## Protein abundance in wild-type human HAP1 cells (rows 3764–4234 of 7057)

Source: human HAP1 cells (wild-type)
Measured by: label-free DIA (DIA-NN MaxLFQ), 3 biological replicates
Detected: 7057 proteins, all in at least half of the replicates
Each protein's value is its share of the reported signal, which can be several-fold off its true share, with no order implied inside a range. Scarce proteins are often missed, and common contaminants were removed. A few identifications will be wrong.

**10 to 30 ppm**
gene	protein_id	name
AAK1	Q2M2I8	AP2-associated protein kinase 1
AAMDC	Q9H7C9	Mth938 domain-containing protein
AARSD1	Q9BTE6	Alanyl-tRNA editing protein Aarsd1
ABCB8	Q9NUT2	Mitochondrial potassium channel ATP-binding subunit
ABLIM1	O14639	Actin-binding LIM protein 1
ACTR6	Q9GZN1	Actin-related protein 6
ADAM17	P78536	Disintegrin and metalloproteinase domain-containing protein 17
ADGRE5	P48960	Adhesion G protein-coupled receptor E5
ADGRL2	O95490	Adhesion G protein-coupled receptor L2
ADO	Q96SZ5	2-aminoethanethiol dioxygenase
ADPRS	Q9NX46	ADP-ribosylhydrolase ARH3
AGO1	Q9UL18	Protein argonaute-1
AGO2	Q9UKV8	Protein argonaute-2
AIFM2	Q9BRQ8	Ferroptosis suppressor protein 1
AIP	O00170	AH receptor-interacting protein
AKT1S1	Q96B36	Proline-rich AKT1 substrate 1
ALG10/ALG10B	Q5BKT4	Dol-P-Glc:Glc(2)Man(9)GlcNAc(2)-PP-Dol alpha-1,2-glucosyltransferase
ALG9	Q9H6U8	Alpha-1,2-mannosyltransferase ALG9
AMOT	Q4VCS5	Angiomotin
ANAPC2	Q9UJX6	Anaphase-promoting complex subunit 2
ANK3	Q12955	Ankyrin-3
ANKHD1	Q8IWZ3	Ankyrin repeat and KH domain-containing protein 1
ANLN	Q9NQW6	Anillin
ANTXR1	Q9H6X2	Anthrax toxin receptor 1
AP3M2	P53677	AP-3 complex subunit mu-2
APBB1	O00213	Amyloid beta precursor protein binding family B member 1
ARFGEF1	Q9Y6D6	Brefeldin A-inhibited guanine nucleotide-exchange protein 1
ARHGAP35	Q9NRY4	Rho GTPase-activating protein 35
ARHGAP5	Q13017	Rho GTPase-activating protein 5
ARHGEF12	Q9NZN5	Rho guanine nucleotide exchange factor 12
ARID1B	Q8NFD5	AT-rich interactive domain-containing protein 1B
ARID2	Q68CP9	AT-rich interactive domain-containing protein 2
ARID4B	Q4LE39	AT-rich interactive domain-containing protein 4B
ARMC10	Q8N2F6	Armadillo repeat-containing protein 10
ARMC6	Q6NXE6	Armadillo repeat-containing protein 6
ASCC2	Q9H1I8	Activating signal cointegrator 1 complex subunit 2
ASRGL1	Q7L266	Isoaspartyl peptidase/L-asparaginase
ASS1	P00966	Argininosuccinate synthase
ATF7	P17544	Cyclic AMP-dependent transcription factor ATF-7
ATF7IP	Q6VMQ6	Activating transcription factor 7-interacting protein 1
ATG4B	Q9Y4P1	Cysteine protease ATG4B
ATP6V1C1	P21283	V-type proton ATPase subunit C 1
BABAM1	Q9NWV8	BRISC and BRCA1-A complex member 1
BCKDHB	P21953	2-oxoisovalerate dehydrogenase subunit beta, mitochondrial
BCL2L13	Q9BXK5	Bcl-2-like protein 13
BPNT2	Q9NX62	Golgi-resident adenosine 3',5'-bisphosphate 3'-phosphatase
C1orf52	Q8N6N3	UPF0690 protein C1orf52
CA2	P00918	Carbonic anhydrase 2
CADM4	Q8NFZ8	Cell adhesion molecule 4
CARHSP1	Q9Y2V2	Calcium-regulated heat-stable protein 1
CBR3	O75828	Carbonyl reductase [NADPH] 3
CCDC167	Q9P0B6	Coiled-coil domain-containing protein 167
CCDC22	O60826	Coiled-coil domain-containing protein 22
CCDC97	Q96F63	Coiled-coil domain-containing protein 97
CD55	P08174	Complement decay-accelerating factor
CD70	P32970	CD70 antigen
CDC6	Q99741	Cell division control protein 6 homolog
CDK5RAP1	Q96SZ6	Mitochondrial tRNA methylthiotransferase CDK5RAP1
CEP170	Q5SW79	Centrosomal protein of 170 kDa
CETN2	P41208	Centrin-2
CGNL1	Q0VF96	Cingulin-like protein 1
CHD2	O14647	Chromodomain-helicase-DNA-binding protein 2
CHD3	Q12873	Chromodomain-helicase-DNA-binding protein 3
CHD8	Q9HCK8	Chromodomain-helicase-DNA-binding protein 8
CHDH	Q8NE62	Choline dehydrogenase, mitochondrial
CHEK1	O14757	Serine/threonine-protein kinase Chk1
CHID1	Q9BWS9	Chitinase domain-containing protein 1
CHMP1B	Q7LBR1	Charged multivesicular body protein 1b
CIAO2A	Q9H5X1	Cytosolic iron-sulfur assembly component 2A
CKAP2	Q8WWK9	Cytoskeleton-associated protein 2
CLU	P10909	Clusterin
CNPY3	Q9BT09	Protein canopy homolog 3
COASY	Q13057	Bifunctional coenzyme A synthase
COG5	Q9UP83	Conserved oligomeric Golgi complex subunit 5
COMMD8	Q9NX08	COMM domain-containing protein 8
COQ3	Q9NZJ6	Ubiquinone biosynthesis O-methyltransferase, mitochondrial
COQ6	Q9Y2Z9	Ubiquinone biosynthesis monooxygenase COQ6, mitochondrial
CORO7	P57737	Coronin-7
COX11	Q9Y6N1	Cytochrome c oxidase assembly protein COX11, mitochondrial
COX16	Q9P0S2	Cytochrome c oxidase assembly protein COX16 homolog, mitochondrial
COX7C	P15954	Cytochrome c oxidase subunit 7C, mitochondrial
CREBBP	Q92793	CREB-binding protein
CTSV	O60911	Cathepsin L2
CTU2	Q2VPK5	Cytoplasmic tRNA 2-thiolation protein 2
CUL5	Q93034	Cullin-5
CUX1	P39880	Homeobox protein cut-like 1
CWC25	Q9NXE8	Pre-mRNA-splicing factor CWC25 homolog
DERPC	P0CG12	Decreased expression in renal and prostate cancer protein
DGKE	P52429	Diacylglycerol kinase epsilon
DHRS1	Q96LJ7	Dehydrogenase/reductase SDR family member 1
DHX29	Q7Z478	ATP-dependent RNA helicase DHX29
DHX57	Q6P158	Putative ATP-dependent RNA helicase DHX57
DICER1	Q9UPY3	Endoribonuclease Dicer
DIP2B	Q9P265	Disco-interacting protein 2 homolog B
DNPEP	Q9ULA0	Aspartyl aminopeptidase
DNPH1	O43598	5-hydroxymethyl-dUMP N-hydrolase
DPH1	Q9BZG8	2-(3-amino-3-carboxypropyl)histidine synthase subunit 1
DRG2	P55039	Developmentally-regulated GTP-binding protein 2
DSC2	Q02487	Desmocollin-2
EBF3	Q9H4W6	Transcription factor COE3
ECE1	P42892	Endothelin-converting enzyme 1
ECT2	Q9H8V3	Protein ECT2
EEF2K	O00418	Eukaryotic elongation factor 2 kinase
EFR3A	Q14156	Protein EFR3 homolog A
EIF2AK4	Q9P2K8	eIF-2-alpha kinase GCN2
EIF4G3	O43432	Eukaryotic translation initiation factor 4 gamma 3
ELP2	Q6IA86	Elongator complex protein 2
EMC9	Q9Y3B6	ER membrane protein complex subunit 9
EML4	Q9HC35	Echinoderm microtubule-associated protein-like 4
ENDOD1	O94919	Endonuclease domain-containing 1 protein
ERCC6L	Q2NKX8	DNA excision repair protein ERCC-6-like
ERG28	Q9UKR5	Ergosterol biosynthetic protein 28 homolog
ERGIC2	Q96RQ1	Endoplasmic reticulum-Golgi intermediate compartment protein 2
EXD2	Q9NVH0	Exonuclease 3'-5' domain-containing protein 2
EXOC3	O60645	Exocyst complex component 3
FAH	P16930	Fumarylacetoacetase
FAM133B	Q5BKY9	Protein FAM133B
FAM76B	Q5HYJ3	Protein FAM76B
FAM83D	Q9H4H8	Protein FAM83D
FBLN1	P23142	Fibulin-1
FBXL12	Q9NXK8	F-box/LRR-repeat protein 12
FHL2	Q14192	Four and a half LIM domains protein 2
FKBP14	Q9NWM8	Peptidyl-prolyl cis-trans isomerase FKBP14
FKRP	Q9H9S5	Ribitol 5-phosphate transferase FKRP
FOXK2	Q01167	Forkhead box protein K2
FYTTD1	Q96QD9	UAP56-interacting factor
GABARAPL2	P60520	Gamma-aminobutyric acid receptor-associated protein-like 2
GCFC2	P16383	Intron Large complex component GCFC2
GEMIN6	Q8WXD5	Gem-associated protein 6
GFUS	Q13630	GDP-L-fucose synthase
GGA2	Q9UJY4	ADP-ribosylation factor-binding protein GGA2
GHDC	Q8N2G8	GH3 domain-containing protein
GK	P32189	Glycerol kinase
GLIPR2	Q9H4G4	Golgi-associated plant pathogenesis-related protein 1
GLMN	Q92990	Glomulin
GMEB2	Q9UKD1	Glucocorticoid modulatory element-binding protein 2
GMPR2	Q9P2T1	GMP reductase 2
GNPAT	O15228	Dihydroxyacetone phosphate acyltransferase
GOLGA4	Q13439	Golgin subfamily A member 4
GOLM2	Q6P4E1	Protein GOLM2
GPALPP1	Q8IXQ4	GPALPP motifs-containing protein 1
GPC6	Q9Y625	Glypican-6
GPCPD1	Q9NPB8	Glycerophosphocholine phosphodiesterase GPCPD1
GPN3	Q9UHW5	GPN-loop GTPase 3
GRN	P28799	Progranulin
GSTZ1	O43708	Maleylacetoacetate isomerase
GTF2B	Q00403	Transcription initiation factor IIB
GTF2F1	P35269	General transcription factor IIF subunit 1
GTF2F2	P13984	General transcription factor IIF subunit 2
GTF2H2/GTF2H2C	Q13888	General transcription factor IIH subunit 2
GULP1	Q9UBP9	PTB domain-containing engulfment adapter protein 1
HAGH	Q16775	Hydroxyacylglutathione hydrolase, mitochondrial
HARS2	P49590	Histidine--tRNA ligase, mitochondrial
HAUS5	O94927	HAUS augmin-like complex subunit 5
HDAC3	O15379	Histone deacetylase 3
HDDC2	Q7Z4H3	5'-deoxynucleotidase HDDC2
HID1	Q8IV36	Protein HID1
HIKESHI	Q53FT3	Protein Hikeshi
HIRA	P54198	Protein HIRA
HJURP	Q8NCD3	Holliday junction recognition protein
HMOX1	P09601	Heme oxygenase 1
HPF1	Q9NWY4	Histone PARylation factor 1
IGSF8	Q969P0	Immunoglobulin superfamily member 8
IKBKG	Q9Y6K9	NF-kappa-B essential modulator
INIP	Q9NRY2	SOSS complex subunit C
INO80	Q9ULG1	Chromatin-remodeling ATPase INO80
INTS6	Q9UL03	Integrator complex subunit 6
INTS6L/INTS6	Q5JSJ4	Integrator complex subunit 6-like
IPO11	Q9UI26	Importin-11
IPO9	Q96P70	Importin-9
IQSEC1	Q6DN90	IQ motif and SEC7 domain-containing protein 1
ITCH	Q96J02	E3 ubiquitin-protein ligase Itchy homolog
ITGB5	P18084	Integrin beta-5
ITSN1	Q15811	Intersectin-1
IVNS1ABP	Q9Y6Y0	Influenza virus NS1A-binding protein
JAG1	P78504	Protein jagged-1
KCT2	Q8NC54	Keratinocyte-associated transmembrane protein 2
KDM5B	Q9UGL1	Lysine-specific demethylase 5B
KIDINS220	Q9ULH0	Kinase D-interacting substrate of 220 kDa
KIF15	Q9NS87	Kinesin-like protein KIF15
KLHL18	O94889	Kelch-like protein 18
KMT2A	Q03164	Histone-lysine N-methyltransferase 2A
KXD1	Q9BQD3	KxDL motif-containing protein 1
LAMA5	O15230	Laminin subunit alpha-5
LATS1	O95835	Serine/threonine-protein kinase LATS1
LINGO1	Q96FE5	Leucine-rich repeat and immunoglobulin-like domain-containing nogo receptor-interacting protein 1
LIPA	P38571	Lysosomal acid lipase/cholesteryl ester hydrolase
LLGL2	Q6P1M3	LLGL scribble cell polarity complex component 2
LMF2	Q9BU23	Lipase maturation factor 2
LONRF2	Q1L5Z9	LON peptidase N-terminal domain and RING finger protein 2
LRBA	P50851	Lipopolysaccharide-responsive and beige-like anchor protein
LRP1	Q07954	Prolow-density lipoprotein receptor-related protein 1
LRRFIP1	Q32MZ4	Leucine-rich repeat flightless-interacting protein 1
LSM14B	Q9BX40	Protein LSM14 homolog B
LTV1	Q96GA3	Protein LTV1 homolog
MACF1	Q9UPN3	Microtubule-actin cross-linking factor 1, isoforms 1/2/3/4/5
MAGED1	Q9Y5V3	Melanoma-associated antigen D1
MAN2A1	Q16706	Alpha-mannosidase 2
MAP1A	P78559	Microtubule-associated protein 1A
MAP1S	Q66K74	Microtubule-associated protein 1S
MARK2	Q7KZI7	Serine/threonine-protein kinase MARK2
MARK3	P27448	MAP/microtubule affinity-regulating kinase 3
MBLAC2	Q68D91	Acyl-coenzyme A thioesterase MBLAC2
MBTPS1	Q14703	Membrane-bound transcription factor site-1 protease
MCL1	Q07820	Induced myeloid leukemia cell differentiation protein Mcl-1
MECP2	P51608	Methyl-CpG-binding protein 2
MED17	Q9NVC6	Mediator of RNA polymerase II transcription subunit 17
MED18	Q9BUE0	Mediator of RNA polymerase II transcription subunit 18
MED19	A0JLT2	Mediator of RNA polymerase II transcription subunit 19
MED20	Q9H944	Mediator of RNA polymerase II transcription subunit 20
MED23	Q9ULK4	Mediator of RNA polymerase II transcription subunit 23
MED25	Q71SY5	Mediator of RNA polymerase II transcription subunit 25
MED30	Q96HR3	Mediator of RNA polymerase II transcription subunit 30
MED6	O75586	Mediator of RNA polymerase II transcription subunit 6
MEIS1/MEIS2	O00470	Homeobox protein Meis1
MEMO1	Q9Y316	Protein MEMO1
MEN1	O00255	Menin
MEPCE	Q7L2J0	7SK snRNA methylphosphate capping enzyme
METAP2	P50579	Methionine aminopeptidase 2
METTL1	Q9UBP6	tRNA (guanine-N(7)-)-methyltransferase
METTL13	Q8N6R0	eEF1A lysine and N-terminal methyltransferase
METTL3	Q86U44	N(6)-adenosine-methyltransferase catalytic subunit METTL3
METTL5	Q9NRN9	rRNA N(6)-adenosine-methyltransferase METTL5
MFGE8	Q08431	Lactadherin
MGAT1	P26572	Alpha-1,3-mannosyl-glycoprotein 2-beta-N-acetylglucosaminyltransferase
MGMT	P16455	Methylated-DNA--protein-cysteine methyltransferase
MGST3	O14880	Glutathione S-transferase 3, mitochondrial
MIA2	Q96PC5	Melanoma inhibitory activity protein 2
MICAL1	Q8TDZ2	[F-actin]-monooxygenase MICAL1
MICOS13	Q5XKP0	MICOS complex subunit MIC13
MIOS	Q9NXC5	GATOR2 complex protein MIOS
MIS18A	Q9NYP9	Protein Mis18-alpha
MLH1	P40692	DNA mismatch repair protein Mlh1
MMAB	Q96EY8	Corrinoid adenosyltransferase MMAB
MON2	Q7Z3U7	Protein MON2 homolog
MORC3	Q14149	MORC family CW-type zinc finger protein 3
MPST	P25325	3-mercaptopyruvate sulfurtransferase
MRC2	Q9UBG0	C-type mannose receptor 2
MRPL20	Q9BYC9	Large ribosomal subunit protein bL20m
MRPL51	Q4U2R6	Large ribosomal subunit protein mL51
MSH3	P20585	DNA mismatch repair protein Msh3
MSTO1	Q9BUK6	Protein misato homolog 1
MTERF3	Q96E29	Transcription termination factor 3, mitochondrial
MTF2	Q9Y483	Metal-response element-binding transcription factor 2
MUL1	Q969V5	Mitochondrial ubiquitin ligase activator of NFKB 1
MYO18A	Q92614	Unconventional myosin-XVIIIa
NAA30	Q147X3	N-alpha-acetyltransferase 30
NAA35	Q5VZE5	N-alpha-acetyltransferase 35, NatC auxiliary subunit
NCAPH2	Q6IBW4	Condensin-2 complex subunit H2
NCK2	O43639	Cytoplasmic protein NCK2
NCOR1	O75376	Nuclear receptor corepressor 1
NDC80	O14777	Kinetochore protein NDC80 homolog
NDRG3	Q9UGV2	Protein NDRG3
NDUFV3	P56181	NADH dehydrogenase [ubiquinone] flavoprotein 3, mitochondrial
NEMF	O60524	Ribosome quality control complex subunit NEMF
NF2	P35240	Merlin
NFATC1	O95644	Nuclear factor of activated T-cells, cytoplasmic 1
NFIC	P08651	Nuclear factor 1 C-type
NFXL1	Q6ZNB6	NF-X1-type zinc finger protein NFXL1
NHERF2	Q15599	Na(+)/H(+) exchange regulatory cofactor NHE-RF2
NIPSNAP3A	Q9UFN0	Protein NipSnap homolog 3A
NOMO2	Q5JPE7	BOS complex subunit NOMO2
NOTCH2	Q04721	Neurogenic locus notch homolog protein 2
NOTCH3	Q9UM47	Neurogenic locus notch homolog protein 3
NSMCE3	Q96MG7	Non-structural maintenance of chromosomes element 3 homolog
NT5C3A	Q9H0P0	Cytosolic 5'-nucleotidase 3A
NTHL1	P78549	Endonuclease III-like protein 1
NUDT1	P36639	Oxidized purine nucleoside triphosphate hydrolase
NUDT16	Q96DE0	U8 snoRNA-decapping enzyme
NUMBL	Q9Y6R0	Numb-like protein
ORC1	Q13415	Origin recognition complex subunit 1
ORC3	Q9UBD5	Origin recognition complex subunit 3
OS9	Q13438	Protein OS-9
OSGEP	Q9NPF4	tRNA N6-adenosine threonylcarbamoyltransferase
P4HTM	Q9NXG6	Transmembrane prolyl 4-hydroxylase
PAPSS1	O43252	Bifunctional 3'-phosphoadenosine 5'-phosphosulfate synthase 1
PARD6B	Q9BYG5	Partitioning defective 6 homolog beta
PATL1	Q86TB9	Protein PAT1 homolog 1
PATZ1	Q9HBE1	POZ-, AT hook-, and zinc finger-containing protein 1
PAWR	Q96IZ0	PRKC apoptosis WT1 regulator protein
PBX2	P40425	Pre-B-cell leukemia transcription factor 2
PCCB	P05166	Propionyl-CoA carboxylase beta chain, mitochondrial
PCF11	O94913	Pre-mRNA cleavage complex 2 protein Pcf11
PCGF6	Q9BYE7	Polycomb group RING finger protein 6
PDCD4	Q53EL6	Programmed cell death protein 4
PDGFRA	P16234	Platelet-derived growth factor receptor alpha
PDXK	O00764	Pyridoxal kinase
PDZD11	Q5EBL8	PDZ domain-containing protein 11
PGM2	Q96G03	Phosphopentomutase
PHRF1	Q9P1Y6	PHD and RING finger domain-containing protein 1
PI4KA	P42356	Phosphatidylinositol 4-kinase alpha
PIGO	Q8TEQ8	GPI ethanolamine phosphate transferase 3, catalytic subunit
PIGU	Q9H490	GPI-anchor transamidase component PIGU
PKN1	Q16512	Serine/threonine-protein kinase N1
PLAA	Q9Y263	Phospholipase A-2-activating protein
PLD6	Q8N2A8	Mitochondrial cardiolipin hydrolase
PLEKHA1	Q9HB21	Pleckstrin homology domain-containing family A member 1
PLEKHA7	Q6IQ23	Pleckstrin homology domain-containing family A member 7
PLS1	Q14651	Plastin-1
PMVK	Q15126	Phosphomevalonate kinase
PNMA1	Q8ND90	Paraneoplastic antigen Ma1
PNPLA6	Q8IY17	Patatin-like phospholipase domain-containing protein 6
POLE2	P56282	DNA polymerase epsilon subunit 2
POLR3E	Q9NVU0	DNA-directed RNA polymerase III subunit RPC5
POLR3F	Q9H1D9	DNA-directed RNA polymerase III subunit RPC6
PPIC	P45877	Peptidyl-prolyl cis-trans isomerase C
PPOX	P50336	Protoporphyrinogen oxidase
PPP4R1	Q8TF05	Serine/threonine-protein phosphatase 4 regulatory subunit 1
PPP4R3A	Q6IN85	Serine/threonine-protein phosphatase 4 regulatory subunit 3A
PRADC1	Q9BSG0	Protease-associated domain-containing protein 1
PRIM1	P49642	DNA primase small subunit
PRMT3	O60678	Protein arginine N-methyltransferase 3
PRNP	P04156	Major prion protein
PRPF39	Q86UA1	Pre-mRNA-processing factor 39
PTBP3	O95758	Polypyrimidine tract-binding protein 3
PTGR3	Q8N4Q0	Prostaglandin reductase 3
PTPRG	P23470	Receptor-type tyrosine-protein phosphatase gamma
PTTG1IP	P53801	Pituitary tumor-transforming gene 1 protein-interacting protein
QRICH1	Q2TAL8	Transcriptional regulator QRICH1
QTRT2	Q9H974	Queuine tRNA-ribosyltransferase accessory subunit 2
RAB12	Q6IQ22	Ras-related protein Rab-12
RAB33B	Q9H082	Ras-related protein Rab-33B
RAB3D	O95716	Ras-related protein Rab-3D
RAB8A	P61006	Ras-related protein Rab-8A
RABGEF1	Q9UJ41	Rab5 GDP/GTP exchange factor
RANBP6	O60518	Ran-binding protein 6
RANBP9	Q96S59	Ran-binding protein 9
RANGRF	Q9HD47	Ran guanine nucleotide release factor
RBM38	Q9H0Z9	RNA-binding protein 38
RCC1L	Q96I51	RCC1-like G exchanging factor-like protein
RCOR2	Q8IZ40	REST corepressor 2
RDH10	Q8IZV5	Retinol dehydrogenase 10
RDH14	Q9HBH5	Retinol dehydrogenase 14
RECQL4	O94761	ATP-dependent DNA helicase Q4
RELA	Q04206	Transcription factor p65
REXO2	Q9Y3B8	Oligoribonuclease, mitochondrial
RFX3	P48380	Transcription factor RFX3
RGPD5	Q99666	RANBP2-like and GRIP domain-containing protein 5/6
RNASET2	O00584	Ribonuclease T2
RNF130	Q86XS8	E3 ubiquitin-protein ligase RNF130
RNF185	Q96GF1	E3 ubiquitin-protein ligase RNF185
RNF214	Q8ND24	RING finger protein 214
RPS6KA3	P51812	Ribosomal protein S6 kinase alpha-3
RPUSD2	Q8IZ73	Pseudouridylate synthase RPUSD2
RRAGC	Q9HB90	Ras-related GTP-binding protein C
RSBN1L	Q6PCB5	Lysine-specific demethylase RSBN1L
SACS	Q9NZJ4	Sacsin
SAMD4B	Q5PRF9	Protein Smaug homolog 2
SCAMP1	O15126	Secretory carrier-associated membrane protein 1
SCFD2	Q8WU76	Sec1 family domain-containing protein 2
SDE2	Q6IQ49	Splicing regulator SDE2
SDHC	Q99643	Succinate dehydrogenase cytochrome b560 subunit, mitochondrial
SEC11C	Q9BY50	Signal peptidase complex catalytic subunit SEC11C
SEC24D	O94855	Protein transport protein Sec24D
SELENOO	Q9BVL4	Protein adenylyltransferase SelO, mitochondrial
SEMA6A	Q9H2E6	Semaphorin-6A
SEPTIN10	Q9P0V9	Septin-10
SETX	Q7Z333	Probable helicase senataxin
SGF29	Q96ES7	SAGA-associated factor 29
SGSH	P51688	N-sulphoglucosamine sulphohydrolase
SH3BGRL3	Q9H299	SH3 domain-binding glutamic acid-rich-like protein 3
SHCBP1	Q8NEM2	SHC SH2 domain-binding protein 1
SINHCAF	Q9NP50	SIN3-HDAC complex-associated factor
SLC12A6	Q9UHW9	Solute carrier family 12 member 6
SLC12A9	Q9BXP2	Solute carrier family 12 member 9
SLC15A4	Q8N697	Solute carrier family 15 member 4
SLC16A3	O15427	Monocarboxylate transporter 4
SLC19A1	P41440	Reduced folate transporter
SLC1A3	P43003	Excitatory amino acid transporter 1
SLC25A29	Q8N8R3	Mitochondrial basic amino acids transporter
SLC25A32	Q9H2D1	Solute carrier family 25 member 32
SLC27A2	O14975	Long-chain fatty acid transport protein 2
SLC35F6	Q8N357	Solute carrier family 35 member F6
SMAD4	Q13485	Mothers against decapentaplegic homolog 4
SMAP2	Q8WU79	Stromal membrane-associated protein 2
SMARCAD1	Q9H4L7	SWI/SNF-related matrix-associated actin-dependent regulator of chromatin subfamily A containing DEAD/H box 1
SMARCD3	Q6STE5	SWI/SNF-related matrix-associated actin-dependent regulator of chromatin subfamily D member 3
SMG8	Q8ND04	Nonsense-mediated mRNA decay factor SMG8
SMPD1	P17405	Sphingomyelin phosphodiesterase
SMYD5	Q6GMV2	Protein-lysine N-trimethyltransferase SMYD5
SNX18	Q96RF0	Sorting nexin-18
SPATA20	Q8TB22	Spermatogenesis-associated protein 20
SPC25	Q9HBM1	Kinetochore protein Spc25
SPECC1	Q5M775	Cytospin-B
SPPL2A	Q8TCT8	Signal peptide peptidase-like 2A
SQOR	Q9Y6N5	Sulfide:quinone oxidoreductase, mitochondrial
SRC	P12931	Proto-oncogene tyrosine-protein kinase Src
SRCAP	Q6ZRS2	Helicase SRCAP
STBD1	O95210	Starch-binding domain-containing protein 1
STK24	Q9Y6E0	Serine/threonine-protein kinase 24
STX10	O60499	Syntaxin-10
STX3	Q13277	Syntaxin-3
STX6	O43752	Syntaxin-6
STXBP4	Q6ZWJ1	Syntaxin-binding protein 4
SUFU	Q9UMX1	Suppressor of fused homolog
SVIP	Q8NHG7	Small VCP/p97-interacting protein
SYAP1	Q96A49	Synapse-associated protein 1
SYNE2	Q8WXH0	Nesprin-2
SYNGR2	O43760	Synaptogyrin-2
SYNRG	Q9UMZ2	Synergin gamma
TADA1	Q96BN2	Transcriptional adapter 1
TAF5	Q15542	Transcription initiation factor TFIID subunit 5
TAF6L	Q9Y6J9	TAF6-like RNA polymerase II p300/CBP-associated factor-associated factor 65 kDa subunit 6L
TAP1	Q03518	Antigen peptide transporter 1
TAPBP	O15533	Tapasin
TATDN1	Q6P1N9	Deoxyribonuclease TATDN1
TAX1BP3	O14907	Tax1-binding protein 3
TBL1XR1	Q9BZK7	F-box-like/WD repeat-containing protein TBL1XR1
TCF7L1/TCF7L2/LEF1	Q9HCS4	Transcription factor 7-like 1
TDRKH	Q9Y2W6	Tudor and KH domain-containing protein
TENM3	Q9P273	Teneurin-3
TGFB1	P01137	Transforming growth factor beta-1 proprotein
THADA	Q6YHU6	tRNA (32-2'-O)-methyltransferase regulator THADA
THBS1	P07996	Thrombospondin-1
THNSL1	Q8IYQ7	Threonine synthase-like 1
THUMPD1	Q9NXG2	THUMP domain-containing protein 1
TIMM8A	O60220	Mitochondrial import inner membrane translocase subunit Tim8 A
TIPRL	O75663	TIP41-like protein
TM7SF2	O76062	Delta(14)-sterol reductase TM7SF2
TMEM192	Q8IY95	Transmembrane protein 192
TMEM38B	Q9NVV0	Trimeric intracellular cation channel type B
TMEM70	Q9BUB7	Transmembrane protein 70, mitochondrial
TNFRSF10A	O00220	Tumor necrosis factor receptor superfamily member 10A
TNPO2	O14787	Transportin-2
TOM1	O60784	Target of Myb1 membrane trafficking protein
TONSL	Q96HA7	Tonsoku-like protein
TP53	P04637	Cellular tumor antigen p53
TPRN	Q4KMQ1	Taperin
TPST1	O60507	Protein-tyrosine sulfotransferase 1
TRAPPC1	Q9Y5R8	Trafficking protein particle complex subunit 1
TRAPPC2L	Q9UL33	Trafficking protein particle complex subunit 2-like protein
TRAPPC3	O43617	Trafficking protein particle complex subunit 3
TRHDE	Q9UKU6	Thyrotropin-releasing hormone-degrading ectoenzyme
TRIM33	Q9UPN9	E3 ubiquitin-protein ligase TRIM33
TSPYL1	Q9H0U9	Testis-specific Y-encoded-like protein 1
TSR3	Q9UJK0	18S rRNA aminocarboxypropyltransferase
TUSC2	O75896	Tumor suppressor candidate 2
UBE2H	P62256	Ubiquitin-conjugating enzyme E2 H
UBFD1	O14562	Ubiquitin domain-containing protein UBFD1
UFC1	Q9Y3C8	Ubiquitin-fold modifier-conjugating enzyme 1
UQCC1	Q9NVA1	Ubiquinol-cytochrome c reductase complex assembly factor 1
USP13	Q92995	Ubiquitin carboxyl-terminal hydrolase 13
USP28	Q96RU2	Ubiquitin carboxyl-terminal hydrolase 28
USP47	Q96K76	Ubiquitin carboxyl-terminal hydrolase 47
VANGL2	Q9ULK5	Vang-like protein 2
VKORC1L1	Q8N0U8	Vitamin K epoxide reductase complex subunit 1-like protein 1
VLDLR	P98155	Very low-density lipoprotein receptor
VMA22	Q96NT0	Vacuolar ATPase assembly protein VMA22
VPS13A	Q96RL7	Intermembrane lipid transfer protein VPS13A
VWA8	A3KMH1	von Willebrand factor A domain-containing protein 8
WASF2	Q9Y6W5	Actin-binding protein WASF2
WASHC4	Q2M389	WASH complex subunit 4
WDR11	Q9BZH6	WD repeat-containing protein 11
WDR91	A4D1P6	WD repeat-containing protein 91
WFS1	O76024	Wolframin
XIAP	P98170	E3 ubiquitin-protein ligase XIAP
XRN1	Q8IZH2	5'-3' exoribonuclease 1
YEATS4	O95619	YEATS domain-containing protein 4
YIPF6	Q96EC8	Protein YIPF6
YTHDC2	Q9H6S0	3'-5' RNA helicase YTHDC2
ZBTB33	Q86T24	Transcriptional regulator Kaiso
ZC3H8	Q8N5P1	Zinc finger CCCH domain-containing protein 8
ZDHHC13	Q8IUH4	Palmitoyltransferase ZDHHC13
ZKSCAN8	Q15776	Zinc finger protein with KRAB and SCAN domains 8
ZNF106	Q9H2Y7	Zinc finger protein 106
ZNF592	Q92610	Zinc finger protein 592
ZNF609	O15014	Zinc finger protein 609
ZNF687	Q8N1G0	Zinc finger protein 687
ZNHIT3	Q15649	Zinc finger HIT domain-containing protein 3
ZNRF2	Q8NHG8	E3 ubiquitin-protein ligase ZNRF2
ZWINT	O95229	Outer kinetochore KNL1 complex subunit ZWINT